# Proteins in extracellular vesicles released by Acanthamoeba castellanii trophozoites

Acanthamoeba castellanii is a free-living amoeba that can cause severe keratitis and fatal granulomatous encephalitis. Axenically grown trophozoites were washed and held for two days in a simple amoeba saline. Vesicles were then recovered from the cell-free medium by filtration and a polymer-based exosome precipitation reagent. Such vesicles are thought to carry parasite molecules to host cells without direct contact.

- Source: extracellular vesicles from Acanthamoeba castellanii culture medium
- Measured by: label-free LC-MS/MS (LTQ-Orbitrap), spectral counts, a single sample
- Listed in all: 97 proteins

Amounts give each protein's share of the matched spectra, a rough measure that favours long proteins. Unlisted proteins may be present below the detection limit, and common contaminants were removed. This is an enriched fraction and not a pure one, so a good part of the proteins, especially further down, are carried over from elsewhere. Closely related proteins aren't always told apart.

1. ACA1_279470, Leucine-binding protein domain-containing protein  8.3%
2. ACA1_101060, Inosineuridine preferring nucleoside hydrolase family protein  6.5%
3. ACA1_097600, linoleate 8R-lipoxygenase  5.3%
4. ACA1_109120, Leucine-binding protein domain-containing protein  4.5%
5. ACA1_088220, PQQ enzyme repeat domain containing protein  3%
6. ACA1_187750, Chorismate mutase subfamily protein  2.7%
7. ACA1_183640, Carboxylic ester hydrolase  2.2%
8. ACA1_233440, Kelch repeat-containing protein  1.9%
9. ACA1_003110, Acetylcholinesterase  1.7%
10. ACA1_275830, Vacuolar protein 8  1.7%
11. ACA1_280270, Phospholipase  1.6%
12. ACA1_057790, Proteasome subunit beta  1.6%
13. ACA1_232820, Vinculin  1.6%
14. ACA1_066080, Zinc finger protein  1.6%
15. ACA1_389440, Proteasome subunit alpha type  1.5%
16. ACA1_170940, Proteasome subunit alpha type  1.5%
17. ACA1_391430, Inosineuridine preferring nucleoside hydrolase family protein  1.5%
18. ACA1_217330, Peptidase family m1 domain containing protein  1.4%
19. ACA1_105930, Eukaryotic porin protein  1.3%
20. ACA1_253120, Acyloxyacyl hydrolase  1.3%
21. ACA1_264010, Proteasome subunit beta  1.3%
22. ACA1_244890, Uncharacterized protein  1.2%
23. ACA1_133600, Gelation factor, putative  1.1%
24. ACA1_251620, Uncharacterized protein  1.1%
25. ACA1_023990, Uncharacterized protein  1%
26. ACA1_183960, Phosphoesterase family protein  1%
27. ACA1_366690, aspartyl aminopeptidase  1%
28. ACA1_069820, Chorismate mutase, putative  1%
29. ACA1_335920, Polyubiquitin, putative  1%
30. ACA1_207480, Exported protein, putative  0.95%
31. ACA1_165810, Amidohydrolase domain containing protein  0.95%
32. ACA1_062680, Uncharacterized protein  0.95%
33. ACA1_376780, Uncharacterized protein  0.95%
34. ACA1_295740, Beta-ureidopropionase  0.95%
35. ACA1_069580, Regulator of chromosome condensation (RCC1) repeat domain containing protein  0.86%
36. ACA1_116700, Acanthaporin domain-containing protein  0.86%
37. ACA1_390170, Laminin egflike (Domains iii and v) domain containing protein  0.86%
38. ACA1_316750, Peptidase, S8/S53 subfamily protein  0.86%
39. ACA1_223330, Peptidase S8 and S53 subtilisin kexin sedolisin, putative  0.86%
40. ACA1_159830, Proteasome subunit beta  0.86%
41. ACA1_260270, Proteasome subunit alpha type  0.78%
42. ACA1_048200, Proteasome subunit beta  0.78%
43. ACA1_222700, Peptidase S8 and S53 subtilisin kexin sedolisin, putative  0.78%
44. ACA1_203630, Uncharacterized protein  0.78%
45. ACA1_090280, DUF1838 domain-containing protein  0.78%
46. ACA1_384400, GDSLlike lipase/acylhydrolase domain containing protein  0.69%
47. ACA1_224360, Multifunctional fusion protein  0.69%
48. ACA1_154230, Acanthaporin domain-containing protein  0.69%
49. ACA1_020920, Uncharacterized protein  0.69%
50. ACA1_158790, thioredoxin-dependent peroxiredoxin  0.69%
51. ACA1_194920, 20S proteasome alpha subunit F, putative  0.69%
52. ACA1_153040, thioredoxin-disulfide reductase (NADPH)  0.69%
53. ACA1_328770, Aldo/keto reductase  0.6%
54. ACA1_164810, Choice-of-anchor A domain-containing protein  0.6%
55. ACA1_234030, Fascin subfamily protein  0.6%
56. ACA1_358620, Sel1like, putative  0.6%
57. ACA1_323420, Uncharacterized protein  0.6%
58. ACA1_176140, PH domain containing protein  0.52%
59. ACA1_091540, GM2activator protein  0.52%
60. ACA1_332470, Uncharacterized protein  0.52%
61. ACA1_236340, Uncharacterized protein  0.52%
62. ACA1_174500, Proteasome subunit alpha type  0.52%
63. ACA1_069610, Proteasome subunit beta  0.52%
64. ACA1_149240, tripeptidyl-peptidase II  0.52%
65. ACA1_072980, Proteasome subunit alpha type  0.52%
66. ACA1_036280, Actin-1, putative  0.52%
67. ACA1_025520, Talin, putative  0.52%
68. ACA1_199990, Guanine nucleotide-binding protein beta subunit, putative  0.52%
69. ACA1_218370, MyosinI binding protein, putative  0.43%
70. ACA1_259510, thioredoxin-dependent peroxiredoxin  0.43%
71. ACA1_095710, DUF4139 domain-containing protein  0.43%
72. ACA1_050380, Uncharacterized protein  0.43%
73. ACA1_062050, Chondroitinase B  0.43%
74. ACA1_164740, Uncharacterized protein  0.43%
75. ACA1_366680, aspartyl aminopeptidase  0.43%
76. ACA1_325740, Uncharacterized protein  0.34%
77. ACA1_149410, Filamin repeat domain containing protein  0.34%
78. ACA1_376800, Inosine5'-monophosphate dehydrogenase  0.34%
79. ACA1_301720, Amidohydrolase domain containing protein  0.34%
80. ACA1_027500, Uncharacterized protein  0.34%
81. ACA1_325760, Acanthaporin domain-containing protein  0.34%
82. ACA1_184650, Uncharacterized protein  0.34%
83. ACA1_052620, Membrane-associated protein  0.34%
84. ACA1_097590, Amine oxidase  0.34%
85. ACA1_374200, C8 sterol isomerase  0.34%
86. ACA1_108230, Uncharacterized protein  0.34%
87. ACA1_068700, Purple acid phosphatase  0.34%
88. ACA1_113860, Acyloxyacyl hydrolase  0.34%
89. ACA1_369160, Leucine aminopeptidase 3, putative  0.34%
90. ACA1_057940, Alpha-mannosidase  0.34%
91. ACA1_362720, Neutral ceramidase  0.26%
92. ACA1_098020, Transmembrane protein  0.26%
93. ACA1_097550, Inosineuridine preferring nucleoside hydrolase family protein  0.26%
94. ACA1_367290, Uncharacterized protein  0.26%
95. ACA1_203710, Uncharacterized protein  0.26%
96. ACA1_343130, Polymorphic outer membrane protein  0.26%
97. ACA1_291470, 20S proteasome subunit beta 3, putative  0.26%

Many proteasome alpha and beta subunits rank high, alongside hydrolases such as inosine-uridine preferring nucleoside hydrolases, subtilisin-like peptidases, aspartyl aminopeptidases and an M1 family peptidase. A leucine-binding domain protein, an inosine-uridine preferring nucleoside hydrolase and a linoleate lipoxygenase lead the list. Values are each protein's percentage share of spectral counts, not absolute amounts. Polymer precipitation can also bring down soluble secreted proteins, so not every protein here is necessarily carried inside vesicles.